55 kDa erythrocyte membrane protein (MPP1) in Gallus gallus

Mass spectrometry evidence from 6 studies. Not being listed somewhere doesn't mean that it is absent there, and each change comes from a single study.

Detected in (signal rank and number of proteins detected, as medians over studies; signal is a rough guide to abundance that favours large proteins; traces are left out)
- bursa of Fabricius (Gallus gallus with Reticuloendotheliosis virus) — rank 1400 of 5600 (1 study)
- DT40 cells — rank 1500 of 5100 (2 studies, 920 to 2100)
- liver — rank 2400 of 5300 (1 study)
- brain — rank 4200 of 6300 (1 study)

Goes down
- day 15 vs day 1 of chondrogenic culture — chondrogenic micromass cultures from chicken embryonic limb bud chondroprogenitor cells — 2.3x (n=3)